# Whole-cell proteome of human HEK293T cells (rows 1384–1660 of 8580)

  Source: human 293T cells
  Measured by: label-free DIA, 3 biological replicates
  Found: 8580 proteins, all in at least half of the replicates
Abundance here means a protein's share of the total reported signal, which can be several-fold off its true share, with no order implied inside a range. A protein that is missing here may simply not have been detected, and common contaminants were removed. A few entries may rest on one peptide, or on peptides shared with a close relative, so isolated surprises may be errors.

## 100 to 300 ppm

| Symbol | Accession | Protein name |
| --- | --- | --- |
| A0A1W2PNV4 | A0A1W2PNV4 | Actin-related protein 2/3 complex subunit 1A |
| AAMP | Q13685 | Angio-associated migratory cell protein |
| ACBD3 | Q9H3P7 | Golgi resident protein GCP60 |
| ACOT7 | O00154 | Cytosolic acyl coenzyme A thioester hydrolase |
| ACSL3 | O95573 | Fatty acid CoA ligase Acsl3 |
| AFG3L2 | Q9Y4W6 | Mitochondrial inner membrane m-AAA protease component AFG3L2 |
| AIP | O00170 | AH receptor-interacting protein |
| ALDH9A1 | P49189 | 4-trimethylaminobutyraldehyde dehydrogenase |
| ALDOC | P09972 | Fructose-bisphosphate aldolase C |
| ALKBH6 | Q3KRA9 | Probable RNA/DNA demethylase ALKBH6 |
| AMOTL2 | Q9Y2J4 | Angiomotin-like protein 2 |
| ANAPC7 | Q9UJX3 | Anaphase-promoting complex subunit 7 |
| AP3D1 | O14617 | AP-3 complex subunit delta-1 |
| APAF1 | O14727 | Apoptotic protease-activating factor 1 |
| APEH | P13798 | Acylamino-acid-releasing enzyme |
| ARHGAP17 | Q68EM7 | Rho GTPase-activating protein 17 |
| ARMT1 | Q9H993 | Damage-control phosphatase ARMT1 |
| ARPP19 | P56211 | cAMP-regulated phosphoprotein 19 |
| ATP5PO | P48047 | ATP synthase peripheral stalk subunit OSCP, mitochondrial |
| ATP6V0D1 | P61421 | V-type proton ATPase subunit d 1 |
| ATP6V1B2 | P21281 | V-type proton ATPase subunit B, brain isoform |
| ATP6V1E1 | P36543 | V-type proton ATPase subunit E 1 |
| ATXN10 | Q9UBB4 | Ataxin-10 |
| BBS1 | Q8NFJ9 | BBSome complex member BBS1 |
| BCAS2 | O75934 | Pre-mRNA-splicing factor SPF27 |
| BOD1 | Q96IK1 | Biorientation of chromosomes in cell division protein 1 |
| BRD2 | P25440 | Bromodomain-containing protein 2 |
| CARS1 | P49589 | Cysteine--tRNA ligase, cytoplasmic |
| CC2D1A | Q6P1N0 | Coiled-coil and C2 domain-containing protein 1A |
| CCAR2 | Q8N163 | Cell cycle and apoptosis regulator protein 2 |
| CCDC71L | Q8N9Z2 | Coiled-coil domain-containing protein 71L |
| CD5 | P06127 | T-cell surface glycoprotein CD5 |
| CDK2 | P24941 | Cyclin-dependent kinase 2 |
| CDK4 | P11802 | Cyclin-dependent kinase 4 |
| CELF1 | Q92879 | CUGBP Elav-like family member 1 |
| CHMP2A | O43633 | Charged multivesicular body protein 2a |
| CISD2 | Q8N5K1 | CDGSH iron-sulfur domain-containing protein 2 |
| CKAP4 | Q07065 | Cytoskeleton-associated protein 4 |
| CLASP2 | O75122 | CLIP-associating protein 2 |
| CLPP | Q16740 | ATP-dependent Clp protease proteolytic subunit, mitochondrial |
| CMYA5 | Q8N3K9 | Cardiomyopathy-associated protein 5 |
| COA3 | Q9Y2R0 | Cytochrome c oxidase assembly factor 3 homolog, mitochondrial |
| COPS6 | Q7L5N1 | COP9 signalosome complex subunit 6 |
| COTL1 | Q14019 | Coactosin-like protein |
| COX17 | Q14061 | Cytochrome c oxidase copper chaperone |
| COX7C | P15954 | Cytochrome c oxidase subunit 7C, mitochondrial |
| CPSF7 | Q8N684 | Cleavage and polyadenylation specificity factor subunit 7 |
| CSTF3 | Q12996 | Cleavage stimulation factor subunit 3 |
| CTR9 | Q6PD62 | RNA polymerase-associated protein CTR9 homolog |
| CWF19L1 | Q69YN2 | CWF19-like protein 1 |
| CYB5A | P00167 | Cytochrome b5 |
| CYRIB | Q9NUQ9 | CYFIP-related Rac1 interactor B |
| CZIB | Q9NWV4 | CXXC motif containing zinc binding protein |
| DAP3 | P51398 | Small ribosomal subunit protein mS29 |
| DCP1A | Q9NPI6 | mRNA-decapping enzyme 1A |
| DCPS | Q96C86 | m7GpppX diphosphatase |
| DCUN1D5 | Q9BTE7 | DCN1-like protein 5 |
| DDX23 | Q9BUQ8 | Probable ATP-dependent RNA helicase DDX23 |
| DDX27 | Q96GQ7 | Probable ATP-dependent RNA helicase DDX27 |
| DDX52 | Q9Y2R4 | Probable ATP-dependent RNA helicase DDX52 |
| DHFR | P00374 | Dihydrofolate reductase |
| DKC1 | O60832 | H/ACA ribonucleoprotein complex subunit DKC1 |
| DNAJB11 | Q9UBS4 | DnaJ homolog subfamily B member 11 |
| DNAJC12 | Q9UKB3 | DnaJ homolog subfamily C member 12 |
| DPP9 | Q86TI2 | Dipeptidyl peptidase 9 |
| DSCC1 | Q9BVC3 | Sister chromatid cohesion protein DCC1 |
| DSG3 | P32926 | Desmoglein-3 |
| EFHD1 | Q9BUP0 | EF-hand domain-containing protein D1 |
| EHD1 | Q9H4M9 | EH domain-containing protein 1 |
| EIF1AD | Q8N9N8 | Probable RNA-binding protein EIF1AD |
| EPHX1 | P07099 | Epoxide hydrolase 1 |
| EPN3 | Q9H201 | Epsin-3 |
| ERO1A | Q96HE7 | ERO1-like protein alpha |
| ERP44 | Q9BS26 | Endoplasmic reticulum resident protein 44 |
| EXOSC6 | Q5RKV6 | Exosome complex component MTR3 |
| FANCI | Q9NVI1 | Fanconi anemia group I protein |
| FARSA | Q9Y285 | Phenylalanine--tRNA ligase alpha subunit |
| FAT1 | Q14517 | Protocadherin Fat 1 |
| FERMT2 | Q96AC1 | Fermitin family homolog 2 |
| FGD3 | Q5JSP0 | FYVE, RhoGEF and PH domain-containing protein 3 |
| FHL1 | Q13642 | Four and a half LIM domains protein 1 |
| FXR1 | P51114 | RNA-binding protein FXR1 |
| FYCO1 | Q9BQS8 | FYVE and coiled-coil domain-containing protein 1 |
| GAPVD1 | Q14C86 | GTPase-activating protein and VPS9 domain-containing protein 1 |
| GATD3 | P0DPI2 | Glutamine amidotransferase-like class 1 domain-containing protein 3, mitochondrial |
| GFPT1 | Q06210 | Glutamine--fructose-6-phosphate aminotransferase [isomerizing] 1 |
| GGA1 | Q9UJY5 | ADP-ribosylation factor-binding protein GGA1 |
| GIGYF2 | Q6Y7W6 | GRB10-interacting GYF protein 2 |
| GINS3 | Q9BRX5 | DNA replication complex GINS protein PSF3 |
| GSR | P00390 | Glutathione reductase, mitochondrial |
| GTF2F1 | P35269 | General transcription factor IIF subunit 1 |
| GTF2F2 | P13984 | General transcription factor IIF subunit 2 |
| HCCS | P53701 | Holocytochrome c-type synthase |
| HEATR1 | Q9H583 | HEAT repeat-containing protein 1 |
| HIBADH | P31937 | 3-hydroxyisobutyrate dehydrogenase, mitochondrial |
| HK2 | P52789 | Hexokinase-2 |
| HMOX2 | P30519 | Heme oxygenase 2 |
| HPS3 | Q969F9 | BLOC-2 complex member HPS3 |
| HSPBP1 | Q9NZL4 | Hsp70-binding protein 1 |
| HTATSF1 | O43719 | 17S U2 SnRNP complex component HTATSF1 |
| HUWE1 | Q7Z6Z7 | E3 ubiquitin-protein ligase HUWE1 |
| ILKAP | Q9H0C8 | Integrin-linked kinase-associated serine/threonine phosphatase 2C |
| IPO8 | O15397 | Importin-8 |
| IQGAP2 | Q13576 | Ras GTPase-activating-like protein IQGAP2 |
| ISY1 | Q9ULR0 | Pre-mRNA-splicing factor ISY1 homolog |
| ITPA | Q9BY32 | Inosine triphosphate pyrophosphatase |
| KIF11 | P52732 | Kinesin-like protein KIF11 |
| KIF2A | O00139 | Kinesin-like protein KIF2A |
| KLC1 | Q07866 | Kinesin light chain 1 |
| LSM1 | O15116 | U6 snRNA-associated Sm-like protein LSm1 |
| LSM12 | Q3MHD2 | Protein LSM12 |
| LTV1 | Q96GA3 | Protein LTV1 homolog |
| MACROH2A2 | Q9P0M6 | Core histone macro-H2A.2 |
| MANF | P55145 | Mesencephalic astrocyte-derived neurotrophic factor |
| MAP1LC3B2/MAP1LC3B | A6NCE7 | Microtubule-associated protein 1 light chain 3 beta 2 |
| ME2 | P23368 | NAD-dependent malic enzyme, mitochondrial |
| MESD | Q14696 | LRP chaperone MESD |
| MIX23 | Q4VC31 | Protein MIX23 |
| MOB1B | Q7L9L4 | MOB kinase activator 1B |
| MORF4L2 | Q15014 | Mortality factor 4-like protein 2 |
| MRE11 | P49959 | Double-strand break repair protein MRE11 |
| MRPL19 | P49406 | Large ribosomal subunit protein bL19m |
| MRPL37 | Q9BZE1 | Large ribosomal subunit protein mL37 |
| MRPL39 | Q9NYK5 | Large ribosomal subunit protein mL39 |
| MRPS28 | Q9Y2Q9 | Small ribosomal subunit protein bS1m |
| MYCBP | Q99417 | c-Myc-binding protein |
| NAE1 | Q13564 | NEDD8-activating enzyme E1 regulatory subunit |
| NAT10 | Q9H0A0 | RNA cytidine acetyltransferase |
| NCOA5 | Q9HCD5 | Nuclear receptor coactivator 5 |
| NDUFA2 | O43678 | NADH dehydrogenase [ubiquinone] 1 alpha subcomplex subunit 2 |
| NDUFA9 | Q16795 | NADH dehydrogenase [ubiquinone] 1 alpha subcomplex subunit 9, mitochondrial |
| NDUFB10 | O96000 | NADH dehydrogenase [ubiquinone] 1 beta subcomplex subunit 10 |
| NDUFS8 | O00217 | NADH dehydrogenase [ubiquinone] iron-sulfur protein 8, mitochondrial |
| NDUFV1 | P49821 | NADH dehydrogenase [ubiquinone] flavoprotein 1, mitochondrial |
| NECAP1 | Q8NC96 | Adaptin ear-binding coat-associated protein 1 |
| NEFM | P07197 | Neurofilament medium polypeptide |
| NENF | Q9UMX5 | Neudesin |
| NFATC2IP | Q8NCF5 | NFATC2-interacting protein |
| NFU1 | Q9UMS0 | NFU1 iron-sulfur cluster scaffold homolog, mitochondrial |
| NHLRC2 | Q8NBF2 | NHL repeat-containing protein 2 |
| NHP2 | Q9NX24 | H/ACA ribonucleoprotein complex subunit 2 |
| NIBAN1 | Q9BZQ8 | Protein Niban 1 |
| NOL9 | Q5SY16 | Polynucleotide 5'-hydroxyl-kinase NOL9 |
| NOMO3/NOMO2 | P69849 | BOS complex subunit NOMO3 |
| NOSIP | Q9Y314 | Nitric oxide synthase-interacting protein |
| NPLOC4 | Q8TAT6 | Nuclear protein localization protein 4 homolog |
| NT5DC1 | Q5TFE4 | 5'-nucleotidase domain-containing protein 1 |
| NUDCD2 | Q8WVJ2 | NudC domain-containing protein 2 |
| NUDT12 | Q9BQG2 | NAD-capped RNA hydrolase NUDT12 |
| NUMA1 | Q14980 | Nuclear mitotic apparatus protein 1 |
| NUP188 | Q5SRE5 | Nucleoporin NUP188 |
| NUP35 | Q8NFH5 | Nucleoporin NUP35 |
| NUP62 | P37198 | Nuclear pore glycoprotein p62 |
| OGT | O15294 | UDP-N-acetylglucosamine--peptide N-acetylglucosaminyltransferase 110 kDa subunit |
| OSGEP | Q9NPF4 | tRNA N6-adenosine threonylcarbamoyltransferase |
| OTUB1 | Q96FW1 | Ubiquitin thioesterase OTUB1 |
| PAFAH1B1 | P43034 | Platelet-activating factor acetylhydrolase IB subunit beta |
| PAFAH1B3 | Q15102 | Platelet-activating factor acetylhydrolase IB subunit alpha1 |
| PAK2 | Q13177 | Serine/threonine-protein kinase PAK 2 |
| PAPSS1 | O43252 | Bifunctional 3'-phosphoadenosine 5'-phosphosulfate synthase 1 |
| PDCD4 | Q53EL6 | Programmed cell death protein 4 |
| PDLIM5 | Q96HC4 | PDZ and LIM domain protein 5 |
| PELP1 | Q8IZL8 | Proline-, glutamic acid- and leucine-rich protein 1 |
| PFDN4 | Q9NQP4 | Prefoldin subunit 4 |
| PFKP | Q01813 | ATP-dependent 6-phosphofructokinase, platelet type |
| PIK3CG | P48736 | Phosphatidylinositol 4,5-bisphosphate 3-kinase catalytic subunit gamma isoform |
| PLK1 | P53350 | Serine/threonine-protein kinase PLK1 |
| PMM2 | O15305 | Phosphomannomutase 2 |
| POLA1 | P09884 | DNA polymerase alpha catalytic subunit |
| POLD1 | P28340 | DNA polymerase delta catalytic subunit |
| POLR1G | O15446 | DNA-directed RNA polymerase I subunit RPA34 |
| POLR2C | P19387 | DNA-directed RNA polymerase II subunit RPB3 |
| POTEJ | P0CG39 | POTE ankyrin domain family member J |
| PPAT | Q06203 | Amidophosphoribosyltransferase |
| PPP1R7 | Q15435 | Protein phosphatase 1 regulatory subunit 7 |
| PPP4C | P60510 | Serine/threonine-protein phosphatase 4 catalytic subunit |
| PQBP1 | O60828 | Polyglutamine-binding protein 1 |
| PREB | Q9HCU5 | Guanine nucleotide-exchange factor SEC12 |
| PRKCH | P24723 | Protein kinase C eta type |
| PRPF31 | Q8WWY3 | U4/U6 small nuclear ribonucleoprotein Prp31 |
| PRPF39 | Q86UA1 | Pre-mRNA-processing factor 39 |
| PRPF40A | O75400 | Pre-mRNA-processing factor 40 homolog A |
| PRPF6 | O94906 | Pre-mRNA-processing factor 6 |
| PRR12 | Q9ULL5 | Proline-rich protein 12 |
| PSMD12 | O00232 | 26S proteasome non-ATPase regulatory subunit 12 |
| PSME1 | Q06323 | Proteasome activator complex subunit 1 |
| PSPH | P78330 | Phosphoserine phosphatase |
| PTCD3 | Q96EY7 | Small ribosomal subunit protein mS39 |
| PTPN11 | Q06124 | Tyrosine-protein phosphatase non-receptor type 11 |
| PUM1 | Q14671 | Pumilio homolog 1 |
| PWP2 | Q15269 | Periodic tryptophan protein 2 homolog |
| QKI | Q96PU8 | KH domain-containing RNA-binding protein QKI |
| RABEPK | Q7Z6M1 | Rab9 effector protein with kelch motifs |
| RAE1 | P78406 | mRNA export factor RAE1 |
| RALY | Q9UKM9 | RNA-binding protein Raly |
| RANBP3 | Q9H6Z4 | Ran-binding protein 3 |
| RBBP5 | Q15291 | Retinoblastoma-binding protein 5 |
| RBM12B | Q8IXT5 | RNA-binding protein 12B |
| RBM28 | Q9NW13 | RNA-binding protein 28 |
| RCN2 | Q14257 | Reticulocalbin-2 |
| RFC5 | P40937 | Replication factor C subunit 5 |
| RFK | Q969G6 | Riboflavin kinase |
| RGPD3 | J3KNE0 | RanBP2-like and GRIP domain-containing protein 3 |
| RNASEH2A | O75792 | Ribonuclease H2 subunit A |
| RNF126 | Q9BV68 | E3 ubiquitin-protein ligase RNF126 |
| RPA1 | P27694 | Replication protein A 70 kDa DNA-binding subunit |
| RPL7L1 | Q6DKI1 | Ribosomal protein uL30-like |
| S100A11 | P31949 | Protein S100-A11 |
| S100A6 | P06703 | Protein S100-A6 |
| SAFB2 | Q14151 | Scaffold attachment factor B2 |
| SAMM50 | Q9Y512 | Sorting and assembly machinery component 50 homolog |
| SBDS | Q9Y3A5 | Ribosome maturation protein SBDS |
| SCO1 | O75880 | Protein SCO1 homolog, mitochondrial |
| SEC23IP | Q9Y6Y8 | SEC23-interacting protein |
| SEC61B | P60468 | Protein transport protein Sec61 subunit beta |
| SEC63 | Q9UGP8 | Translocation protein SEC63 homolog |
| SEPHS1 | P49903 | Selenide, water dikinase 1 |
| SEPTIN11 | Q9NVA2 | Septin-11 |
| SEPTIN8 | F8W8I8 | Septin-8 |
| SKIC8 | Q9GZS3 | Superkiller complex protein 8 |
| SLC25A12 | O75746 | Electrogenic aspartate/glutamate antiporter SLC25A12, mitochondrial |
| SLC25A24 | Q6NUK1 | Mitochondrial adenyl nucleotide antiporter SLC25A24 |
| SLK | Q9H2G2 | STE20-like serine/threonine-protein kinase |
| SMAD1 | Q15797 | Mothers against decapentaplegic homolog 1 |
| SMARCA1 | P28370 | SWI/SNF-related matrix-associated actin-dependent regulator of chromatin subfamily A member 1 |
| SNX12 | Q9UMY4 | Sorting nexin-12 |
| SNX2 | O60749 | Sorting nexin-2 |
| SORD | Q00796 | Sorbitol dehydrogenase |
| SPAG9 | O60271 | C-Jun-amino-terminal kinase-interacting protein 4 |
| SPCS2 | Q15005 | Signal peptidase complex subunit 2 |
| SPDL1 | Q96EA4 | Protein Spindly |
| SRSF4 | Q08170 | Serine/arginine-rich splicing factor 4 |
| SRSF5 | Q13243 | Serine/arginine-rich splicing factor 5 |
| STAU1 | O95793 | Double-stranded RNA-binding protein Staufen homolog 1 |
| STIM1 | Q13586 | Stromal interaction molecule 1 |
| STK24 | B4DR80 | Serine/threonine-protein kinase 24 |
| STK26 | Q9P289 | Serine/threonine-protein kinase 26 |
| SUCLA2 | Q9P2R7 | Succinate--CoA ligase [ADP-forming] subunit beta, mitochondrial |
| SUPV3L1 | Q8IYB8 | ATP-dependent RNA helicase SUPV3L1, mitochondrial |
| SYTL1 | Q8IYJ3 | Synaptotagmin-like protein 1 |
| TARS2 | Q9BW92 | Threonine--tRNA ligase, mitochondrial |
| TBC1D2 | Q9BYX2 | TBC1 domain family member 2A |
| TBRG4 | Q969Z0 | FAST kinase domain-containing protein 4 |
| TECR | Q9NZ01 | Very-long-chain enoyl-CoA reductase |
| TIMM9 | Q9Y5J7 | Mitochondrial import inner membrane translocase subunit Tim9 |
| TM9SF3 | Q9HD45 | Transmembrane 9 superfamily member 3 |
| TMCO1 | Q9UM00 | Calcium load-activated calcium channel |
| TMEM109 | Q9BVC6 | Voltage-gated monoatomic cation channel TMEM109 |
| TMEM120A | Q9BXJ8 | Transmembrane protein 120A |
| TMEM256 | Q8N2U0 | Transmembrane protein 256 |
| TRIP12 | Q14669 | E3 ubiquitin-protein ligase TRIP12 |
| TRIP13 | Q15645 | Pachytene checkpoint protein 2 homolog |
| TRIP6 | Q15654 | Thyroid receptor-interacting protein 6 |
| TXLNG | Q9NUQ3 | Gamma-taxilin |
| UAP1 | Q16222 | UDP-N-acetylhexosamine pyrophosphorylase |
| UBE2E2 | Q96LR5 | Ubiquitin-conjugating enzyme E2 E2 |
| UBE2Q1 | Q7Z7E8 | Ubiquitin-conjugating enzyme E2 Q1 |
| UBE2S | Q16763 | Ubiquitin-conjugating enzyme E2 S |
| UBR5 | O95071 | E3 ubiquitin-protein ligase UBR5 |
| UCHL3 | P15374 | Ubiquitin carboxyl-terminal hydrolase isozyme L3 |
| UFC1 | Q9Y3C8 | Ubiquitin-fold modifier-conjugating enzyme 1 |
| UGGT1 | Q9NYU2 | UDP-glucose:glycoprotein glucosyltransferase 1 |
| UNC45A | Q9H3U1 | Protein unc-45 homolog A |
| URM1 | Q9BTM9 | Ubiquitin-related modifier 1 |
| UROD | P06132 | Uroporphyrinogen decarboxylase |
| USP14 | P54578 | Ubiquitin carboxyl-terminal hydrolase 14 |
| UTP11 | Q9Y3A2 | Probable U3 small nucleolar RNA-associated protein 11 |
| VRK1 | Q99986 | Serine/threonine-protein kinase VRK1 |
| WBP2 | Q969T9 | WW domain-binding protein 2 |
| WDR11 | Q9BZH6 | WD repeat-containing protein 11 |
| WDR36 | Q8NI36 | WD repeat-containing protein 36 |
| WDR73 | Q6P4I2 | Integrator complex assembly factor WDR73 |
| YTHDC2 | Q9H6S0 | 3'-5' RNA helicase YTHDC2 |
| YTHDF2 | Q9Y5A9 | YTH domain-containing family protein 2 |
| ZFR | Q96KR1 | Zinc finger RNA-binding protein |
| ZW10 | O43264 | Centromere/kinetochore protein zw10 homolog |
| ZYX | Q15942 | Zyxin |